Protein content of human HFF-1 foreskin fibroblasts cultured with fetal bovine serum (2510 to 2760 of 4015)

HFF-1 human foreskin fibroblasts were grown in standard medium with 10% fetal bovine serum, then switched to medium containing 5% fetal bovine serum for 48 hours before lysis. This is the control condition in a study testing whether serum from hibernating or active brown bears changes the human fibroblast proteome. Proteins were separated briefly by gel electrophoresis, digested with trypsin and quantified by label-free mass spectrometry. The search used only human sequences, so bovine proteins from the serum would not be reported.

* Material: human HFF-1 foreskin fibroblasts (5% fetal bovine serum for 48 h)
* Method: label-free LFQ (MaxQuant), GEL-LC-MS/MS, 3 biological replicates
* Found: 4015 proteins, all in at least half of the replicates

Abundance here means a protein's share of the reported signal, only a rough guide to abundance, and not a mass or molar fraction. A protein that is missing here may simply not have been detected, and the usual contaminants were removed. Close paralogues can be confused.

Rank,Gene,Protein,Abundance (ppm),Seen in
2510,PRPF3,U4/U6 small nuclear ribonucleoprotein Prp3,39,3/3
2511,GAK,Cyclin-G-associated kinase,39,3/3
2512,RRM2B,Ribonucleoside-diphosphate reductase subunit M2 B,39,3/3
2513,MRI1,Methylthioribose-1-phosphate isomerase,39,3/3
2514,DCTPP1,dCTP pyrophosphatase 1,39,3/3
2515,ERCC6L,DNA excision repair protein ERCC-6-like,39,2/3
2516,RIN1,Ras and Rab interactor 1,39,3/3
2517,UBE2G2,Ubiquitin-conjugating enzyme E2 G2,39,2/3
2518,BAZ1B,Tyrosine-protein kinase BAZ1B,39,2/3
2519,TRNT1,"CCA tRNA nucleotidyltransferase 1, mitochondrial",39,3/3
2520,EIF2B5,Translation initiation factor eIF2B subunit epsilon,39,3/3
2521,NUDT4/NUDT4B,Diphosphoinositol polyphosphate phosphohydrolase 2,39,3/3
2522,RRS1,Ribosome biogenesis regulatory protein homolog,39,3/3
2523,MOXD1,DBH-like monooxygenase protein 1,39,3/3
2524,RPS4Y1,"Small ribosomal subunit protein eS4, Y isoform 1",39,3/3
2525,NBAS,NBAS subunit of NRZ tethering complex,39,2/3
2526,RWDD1,RWD domain-containing protein 1,39,3/3
2527,STING1,Stimulator of interferon genes protein,39,3/3
2528,ELMO2,Engulfment and cell motility protein 2,39,3/3
2529,UBXN4,UBX domain-containing protein 4,39,3/3
2530,TRADD,Tumor necrosis factor receptor type 1-associated DEATH domain protein,39,3/3
2531,ADNP,Activity-dependent neuroprotector homeobox protein,39,3/3
2532,MON2,Protein MON2 homolog,39,3/3
2533,POLDIP3,Polymerase delta-interacting protein 3,39,3/3
2534,ZC3H7B,Zinc finger CCCH domain-containing protein 7B,39,3/3
2535,TM9SF4,Transmembrane 9 superfamily member 4,39,3/3
2536,DNAJC19,Mitochondrial import inner membrane translocase subunit TIM14,39,2/3
2537,PRPF40A,Pre-mRNA-processing factor 40 homolog A,39,3/3
2538,FOXK1,Forkhead box protein K1,39,3/3
2539,Q6ZSR9,Uncharacterized protein FLJ45252,39,3/3
2540,MCUR1,Mitochondrial calcium uniporter regulator 1,39,3/3
2541,WDR36,WD repeat-containing protein 36,39,3/3
2542,EXOSC7,Exosome complex component RRP42,38,3/3
2543,TBC1D15,TBC1 domain family member 15,38,3/3
2544,TOR1B,Torsin-1B,38,3/3
2545,SLTM,SAFB-like transcription modulator,38,3/3
2546,DDX27,Probable ATP-dependent RNA helicase DDX27,38,3/3
2547,PSME4,Proteasome activator complex subunit 4,38,3/3
2548,SAMD4A,Protein Smaug homolog 1,38,3/3
2549,MAP2K4,Dual specificity mitogen-activated protein kinase kinase 4,38,3/3
2550,DDX20,Probable ATP-dependent RNA helicase DDX20,38,3/3
2551,PIP4K2C,Phosphatidylinositol 5-phosphate 4-kinase type-2 gamma,38,3/3
2552,EPN1,Epsin-1,38,3/3
2553,CLPX,"ATP-dependent clpX-like chaperone, mitochondrial",38,3/3
2554,SYNJ2BP,Synaptojanin-2-binding protein,38,2/3
2555,ERG28,Ergosterol biosynthetic protein 28 homolog,38,2/3
2556,CLIP2,CAP-Gly domain-containing linker protein 2,38,3/3
2557,INTS3,Integrator complex subunit 3,38,3/3
2558,AGO2,Protein argonaute-2,38,3/3
2559,POLR2C,DNA-directed RNA polymerase II subunit RPB3,38,3/3
2560,NBR1,Next to BRCA1 gene 1 protein,38,3/3
2561,CHMP3,Charged multivesicular body protein 3,38,3/3
2562,PPP1R9B,Neurabin-2,38,3/3
2563,VCAM1,Vascular cell adhesion protein 1,38,3/3
2564,FXR2,RNA-binding protein FXR2,38,3/3
2565,ERC1,ELKS/Rab6-interacting/CAST family member 1,38,3/3
2566,XPO6,Exportin-6,38,3/3
2567,GOLGB1,Golgin subfamily B member 1,38,3/3
2568,WDFY1,WD repeat and FYVE domain-containing protein 1,38,3/3
2569,SUMO2,Small ubiquitin-related modifier 2,38,3/3
2570,MICAL2,[F-actin]-monooxygenase MICAL2,38,3/3
2571,CISD1,CDGSH iron-sulfur domain-containing protein 1,38,2/3
2572,LAMC1,Laminin subunit gamma-1,38,3/3
2573,PKN2,Serine/threonine-protein kinase N2,38,3/3
2574,SH2D4A,SH2 domain-containing protein 4A,38,3/3
2575,RABGAP1,Rab GTPase-activating protein 1,38,3/3
2576,CUL5,Cullin-5,38,3/3
2577,ATAD1,Outer mitochondrial transmembrane helix translocase,38,3/3
2578,MRPL2,Large ribosomal subunit protein uL2m,38,3/3
2579,SCPEP1,Retinoid-inducible serine carboxypeptidase,38,3/3
2580,ATP1B1,Sodium/potassium-transporting ATPase subunit beta-1,38,3/3
2581,PLEKHA5,Pleckstrin homology domain-containing family A member 5,38,2/3
2582,TBC1D9B,TBC1 domain family member 9B,38,3/3
2583,USP15,Ubiquitin carboxyl-terminal hydrolase 15,38,3/3
2584,RIDA,2-iminobutanoate/2-iminopropanoate deaminase,38,2/3
2585,BABAM2,BRISC and BRCA1-A complex member 2,37,3/3
2586,ANO10,Anoctamin-10,37,3/3
2587,KCTD10,BTB/POZ domain-containing adapter for CUL3-mediated RhoA degradation protein 3,37,3/3
2588,VMA21,Vacuolar ATPase assembly integral membrane protein VMA21,37,2/3
2589,STIM1,Stromal interaction molecule 1,37,3/3
2590,CDC27,Cell division cycle protein 27 homolog,37,3/3
2591,POFUT2,GDP-fucose protein O-fucosyltransferase 2,37,3/3
2592,ELMOD2,ELMO domain-containing protein 2,37,3/3
2593,EBNA1BP2,Probable rRNA-processing protein EBP2,37,3/3
2594,WASHC3,WASH complex subunit 3,37,3/3
2595,GAMT,Guanidinoacetate N-methyltransferase,37,3/3
2596,WDR44,WD repeat-containing protein 44,37,3/3
2597,EMC9,ER membrane protein complex subunit 9,37,3/3
2598,DNAJC11,DnaJ homolog subfamily C member 11,37,3/3
2599,COPG2,Coatomer subunit gamma-2,37,3/3
2600,SPPL2A,Signal peptide peptidase-like 2A,37,3/3
2601,AAMDC,Mth938 domain-containing protein,37,2/3
2602,ARHGEF7,Rho guanine nucleotide exchange factor 7,37,3/3
2603,AKAP12,A-kinase anchor protein 12,37,3/3
2604,BOP1,Ribosome biogenesis protein BOP1,37,3/3
2605,NFASC,Neurofascin,37,3/3
2606,THUMPD1,THUMP domain-containing protein 1,37,3/3
2607,ASCC2,Activating signal cointegrator 1 complex subunit 2,37,3/3
2608,HTATIP2,Protein HTATIP2,37,3/3
2609,PHLDA3,Pleckstrin homology-like domain family A member 3,37,2/3
2610,GADD45GIP1,Large ribosomal subunit protein mL64,37,2/3
2611,DCTN4,Dynactin subunit 4,37,3/3
2612,IGF2,Insulin-like growth factor 2,37,2/3
2613,PWP2,Periodic tryptophan protein 2 homolog,37,3/3
2614,CKAP5,Cytoskeleton-associated protein 5,37,3/3
2615,ACY1,Aminoacylase-1,37,3/3
2616,SNX2,Sorting nexin-2,37,3/3
2617,CIAO2B,Cytosolic iron-sulfur assembly component 2B,37,2/3
2618,NUDT3,Diphosphoinositol polyphosphate phosphohydrolase 1,37,3/3
2619,NCAPD3,Condensin-2 complex subunit D3,37,3/3
2620,CMC1,COX assembly mitochondrial protein homolog,37,2/3
2621,FHIP2A,FHF complex subunit HOOK interacting protein 2A,37,3/3
2622,PPP2R5C,Serine/threonine-protein phosphatase 2A 56 kDa regulatory subunit gamma isoform,37,3/3
2623,CARD19,Caspase recruitment domain-containing protein 19,37,3/3
2624,ITGB3,Integrin beta-3,37,3/3
2625,SIL1,Nucleotide exchange factor SIL1,37,3/3
2626,SPG21,Maspardin,37,3/3
2627,NOLC1,Nucleolar and coiled-body phosphoprotein 1,37,3/3
2628,GIGYF2,GRB10-interacting GYF protein 2,37,3/3
2629,HRAS,GTPase HRas,37,3/3
2630,C8orf82,UPF0598 protein C8orf82,36,3/3
2631,WDR3,WD repeat-containing protein 3,36,3/3
2632,CBS,Cystathionine beta-synthase,36,3/3
2633,SEC61G,Protein transport protein Sec61 subunit gamma,36,2/3
2634,MPHOSPH10,U3 small nucleolar ribonucleoprotein protein MPP10,36,3/3
2635,DNAJC13,DnaJ homolog subfamily C member 13,36,3/3
2636,SORBS3,Vinexin,36,2/3
2637,NDUFS6,"NADH dehydrogenase [ubiquinone] iron-sulfur protein 6, mitochondrial",36,2/3
2638,BID,BH3-interacting domain death agonist,36,3/3
2639,SLFN5,Schlafen family member 5,36,3/3
2640,EXOSC8,Exosome complex component RRP43,36,3/3
2641,GSK3B,Glycogen synthase kinase-3 beta,36,2/3
2642,AUP1,Lipid droplet-regulating VLDL assembly factor AUP1,36,3/3
2643,UQCRB,Cytochrome b-c1 complex subunit 7,36,2/3
2644,GYG1,Glycogenin-1,36,3/3
2645,EVA1B,Protein eva-1 homolog B,36,3/3
2646,TEX10,Testis-expressed protein 10,36,3/3
2647,THOP1,Thimet oligopeptidase,36,3/3
2648,NFKB2,Nuclear factor NF-kappa-B p100 subunit,36,3/3
2649,PRPSAP2,Phosphoribosyl pyrophosphate synthase-associated protein 2,36,3/3
2650,CRYZL1,Quinone oxidoreductase-like protein 1,36,3/3
2651,PPP1R10,Serine/threonine-protein phosphatase 1 regulatory subunit 10,36,3/3
2652,NDUFS4,"NADH dehydrogenase [ubiquinone] iron-sulfur protein 4, mitochondrial",36,3/3
2653,RIPOR1,Rho family-interacting cell polarization regulator 1,36,3/3
2654,FADD,FAS-associated death domain protein,36,3/3
2655,MRPS18B,Small ribosomal subunit protein mS40,36,3/3
2656,ELP1,Elongator complex protein 1,36,3/3
2657,GIPC2,PDZ domain-containing protein GIPC2,36,3/3
2658,SCYL2,SCY1-like protein 2,36,3/3
2659,PHLDB2,Pleckstrin homology-like domain family B member 2,36,3/3
2660,GOLT1B,Vesicle transport protein GOT1B,36,3/3
2661,TRPV2,Transient receptor potential cation channel subfamily V member 2,36,3/3
2662,METTL26,Methyltransferase-like 26,36,3/3
2663,SERPINB8,Serpin B8,36,3/3
2664,CSTF1,Cleavage stimulation factor subunit 1,36,3/3
2665,RPS6KA3,Ribosomal protein S6 kinase alpha-3,36,3/3
2666,CLEC16A,Protein CLEC16A,36,3/3
2667,PLBD2,Putative phospholipase B-like 2,36,3/3
2668,ATG7,Ubiquitin-like modifier-activating enzyme ATG7,36,3/3
2669,DR1,Protein Dr1,36,2/3
2670,GABARAPL2,Gamma-aminobutyric acid receptor-associated protein-like 2,36,2/3
2671,MGAT1,"Alpha-1,3-mannosyl-glycoprotein 2-beta-N-acetylglucosaminyltransferase",36,3/3
2672,HSPG2,Basement membrane-specific heparan sulfate proteoglycan core protein,35,3/3
2673,RB1,Retinoblastoma-associated protein,35,3/3
2674,BPHL,Serine hydrolase BPHL,35,3/3
2675,MZT2B/MZT2A,Mitotic-spindle organizing protein 2B,35,2/3
2676,HDAC2,Histone deacetylase 2,35,3/3
2677,UBQLN1,Ubiquilin-1,35,3/3
2678,SUPT4H1,Transcription elongation factor SPT4,35,2/3
2679,CPT1A,"Carnitine O-palmitoyltransferase 1, liver isoform",35,3/3
2680,BAK1,Bcl-2 homologous antagonist/killer,35,3/3
2681,SEPHS1,"Selenide, water dikinase 1",35,3/3
2682,POLE3,DNA polymerase epsilon subunit 3,35,3/3
2683,ABHD12,Lysophosphatidylserine lipase ABHD12,35,3/3
2684,ARHGAP29,Rho GTPase-activating protein 29,35,3/3
2685,ABHD11,sn-1-specific diacylglycerol lipase ABHD11,35,3/3
2686,APPL1,DCC-interacting protein 13-alpha,35,3/3
2687,NUDT1,Oxidized purine nucleoside triphosphate hydrolase,35,3/3
2688,VPS39,Vam6/Vps39-like protein,35,3/3
2689,CMTM6,CKLF-like MARVEL transmembrane domain-containing protein 6,35,2/3
2690,DIP2B,Disco-interacting protein 2 homolog B,35,3/3
2691,HIKESHI,Protein Hikeshi,35,3/3
2692,RGN,Regucalcin,35,2/3
2693,PEF1,Peflin,35,3/3
2694,CELF1,CUGBP Elav-like family member 1,35,3/3
2695,MRPL20,Large ribosomal subunit protein bL20m,35,3/3
2696,SF3B6,Splicing factor 3B subunit 6,35,2/3
2697,PATL1,Protein PAT1 homolog 1,35,3/3
2698,H6PD,GDH/6PGL endoplasmic bifunctional protein,35,3/3
2699,UQCRH,"Cytochrome b-c1 complex subunit 6, mitochondrial",35,2/3
2700,ITCH,E3 ubiquitin-protein ligase Itchy homolog,35,3/3
2701,GOLGA2,Golgin subfamily A member 2,35,3/3
2702,DIMT1,Dimethyladenosine transferase,35,3/3
2703,MRPL23,Large ribosomal subunit protein uL23m,35,2/3
2704,NOTCH2,Neurogenic locus notch homolog protein 2,35,3/3
2705,ADD3,Gamma-adducin,35,3/3
2706,DDX24,ATP-dependent RNA helicase DDX24,35,3/3
2707,NDUFA2,NADH dehydrogenase [ubiquinone] 1 alpha subcomplex subunit 2,35,2/3
2708,CNOT3,CCR4-NOT transcription complex subunit 3,34,3/3
2709,MGMT,Methylated-DNA--protein-cysteine methyltransferase,34,2/3
2710,PRXL2A,Peroxiredoxin-like 2A,34,3/3
2711,RBM10,RNA-binding protein 10,34,3/3
2712,MYO1D,Unconventional myosin-Id,34,3/3
2713,EMC6,ER membrane protein complex subunit 6,34,2/3
2714,COL18A1,Collagen alpha-1(XVIII) chain,34,3/3
2715,CCDC25,Coiled-coil domain-containing protein 25,34,3/3
2716,TRAPPC1,Trafficking protein particle complex subunit 1,34,2/3
2717,USP9X/USP9Y,Ubiquitin carboxyl-terminal hydrolase 9X,34,3/3
2718,POGLUT1,Protein O-glucosyltransferase 1,34,3/3
2719,NUP160,Nuclear pore complex protein Nup160,34,3/3
2720,ASCC3,Activating signal cointegrator 1 complex subunit 3,34,3/3
2721,RBM39,RNA-binding protein 39,34,2/3
2722,PTRHD1,Putative peptidyl-tRNA hydrolase PTRHD1,34,2/3
2723,DHX36,ATP-dependent DNA/RNA helicase DHX36,34,3/3
2724,STRN,Striatin,34,3/3
2725,SPC25,Kinetochore protein Spc25,34,3/3
2726,OPTN,Optineurin,34,3/3
2727,NCAM1,Neural cell adhesion molecule 1,34,3/3
2728,LMAN2L,VIP36-like protein,34,3/3
2729,PQBP1,Polyglutamine-binding protein 1,34,3/3
2730,PWP1,Periodic tryptophan protein 1 homolog,34,2/3
2731,STK24,Serine/threonine-protein kinase 24,34,3/3
2732,EXOSC10,Exosome complex component 10,34,3/3
2733,NEDD4,E3 ubiquitin-protein ligase NEDD4,34,3/3
2734,OSBPL11,Oxysterol-binding protein-related protein 11,33,3/3
2735,RBM28,RNA-binding protein 28,33,3/3
2736,REEP3,Receptor expression-enhancing protein 3,33,3/3
2737,PAPOLA,Poly(A) polymerase alpha,33,3/3
2738,MAP4K5,Mitogen-activated protein kinase kinase kinase kinase 5,33,3/3
2739,ACAD9,"Complex I assembly factor ACAD9, mitochondrial",33,3/3
2740,SEC24B,Protein transport protein Sec24B,33,3/3
2741,MRPS9,Small ribosomal subunit protein uS9m,33,3/3
2742,SH3PXD2B,SH3 and PX domain-containing protein 2B,33,3/3
2743,ZFPL1,Zinc finger protein-like 1,33,3/3
2744,RDH14,Retinol dehydrogenase 14,33,3/3
2745,IST1,IST1 homolog,33,3/3
2746,THEM6,Protein THEM6,33,3/3
2747,BPGM,Bisphosphoglycerate mutase,33,3/3
2748,SNF8,Vacuolar-sorting protein SNF8,33,3/3
2749,MACROD1,ADP-ribose glycohydrolase MACROD1,33,3/3
2750,DVL2,Segment polarity protein dishevelled homolog DVL-2,33,3/3
2751,MRPS33,Small ribosomal subunit protein mS33,33,2/3
2752,CFD,Complement factor D,33,2/3
2753,PKN1,Serine/threonine-protein kinase N1,33,3/3
2754,UBL5,Ubiquitin-like protein 5,33,2/3
2755,GSTT1,Glutathione S-transferase theta-1,33,3/3
2756,GOLPH3,Golgi phosphoprotein 3,33,3/3
2757,GOSR1,Golgi SNAP receptor complex member 1,33,3/3
2758,SMURF2,E3 ubiquitin-protein ligase SMURF2,33,2/3
2759,HIBCH,"3-hydroxyisobutyryl-CoA hydrolase, mitochondrial",33,3/3
2760,APP,Amyloid-beta precursor protein,33,3/3